## TOM2AH2 Tetraspanin-18, Arabidopsis thaliana

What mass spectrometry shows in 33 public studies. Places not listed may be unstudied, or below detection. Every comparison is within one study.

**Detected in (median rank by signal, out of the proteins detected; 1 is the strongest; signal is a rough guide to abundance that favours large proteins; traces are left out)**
- leaf trichomes [no. 550 of 940 (1 study)]
- leaf [no. 1300 of 2800 (4 studies, 910 to 2000)]
- whole plant [no. 1800 of 4600 (5 studies, 900 to 2800)]
- seed [no. 2400 of 7800 (1 study)]
- root [no. 2300 of 5700 (6 studies, 1100 to 4100)]
- seedling [no. 2200 of 4500 (8 studies, middle half 1900 to 2500)]
- leaf epidermis (Arabidopsis thaliana with Fusarium graminearum) [no. 2100 of 3600 (1 study)]
- dry seed [no. 1900 of 2800 (1 study)]
- rosette [no. 2500 of 4600 (2 studies, 1900 to 3200)]
- shoot [no. 2800 of 5200 (4 studies, 2000 to 4400)]

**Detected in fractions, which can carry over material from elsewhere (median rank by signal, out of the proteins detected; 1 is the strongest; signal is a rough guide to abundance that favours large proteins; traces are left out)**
- leaf, Golgi apparatus [no. 110 of 730 (1 study)]
- root, plasma membrane [no. 400 of 4800 (1 study)]
- seed, polysomes [no. 500 of 5300 (1 study)]
- leaf, membranes [no. 520 of 2600 (1 study)]
- seed, monosomes [no. 990 of 6300 (1 study)]
- cultured cells, clathrin-coated vesicles [no. 800 of 3400 (1 study)]

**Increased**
- Cvi-0 vs Col-0, imbibed seeds, monosomal fraction, in seeds of Arabidopsis thaliana accession Cvi-0 vs seeds of Arabidopsis thaliana accession Col-0: 4.5-fold (n=3)
- Cvi-0 vs Col-0, imbibed seeds, polysomal fraction, in seeds of Arabidopsis thaliana accession Cvi-0 vs seeds of Arabidopsis thaliana accession Col-0: 2.7-fold (n=3)
- 24 h white light vs 0 h (etiolated), in whole seedlings of Arabidopsis thaliana Col-0 grown 3 days in the dark: 1.7-fold (n=3)
- 48 h white light vs 0 h (etiolated), in whole seedlings of Arabidopsis thaliana Col-0 grown 3 days in the dark: 2.1-fold (n=3)
- 72 h white light vs 0 h (etiolated), in whole seedlings of Arabidopsis thaliana Col-0 grown 3 days in the dark: 3.6-fold (n=3)
- 96 h white light vs 0 h (etiolated), in whole seedlings of Arabidopsis thaliana Col-0 grown 3 days in the dark: 4-fold (n=3)
- nitrogen starvation vs control with nitrogen, in Arabidopsis thaliana Col-0 plants: 1.6-fold (n=4)

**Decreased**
- pNHP1 line vs wild type, in leaves of 28-day-old Arabidopsis thaliana plants: 1.6-fold (n=3)
- pNHP2 line vs wild type, in leaves of 28-day-old Arabidopsis thaliana plants: 1.5-fold (n=3)
- carbon starvation vs control with carbon, in atg5 knockout, in Arabidopsis thaliana plants: 1.5-fold (n=4)